**crybg2 Uncharacterized protein in Danio rerio**

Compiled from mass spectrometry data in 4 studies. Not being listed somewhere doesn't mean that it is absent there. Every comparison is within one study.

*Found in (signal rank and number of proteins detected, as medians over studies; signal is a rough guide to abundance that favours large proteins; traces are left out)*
- sperm	rank 2400 of 4700 (1 study)
- larval trunk	rank 3200 of 5700 (1 study)
- liver	rank 3500 of 5200 (1 study)
- larva	rank 4200 of 6000 (1 study)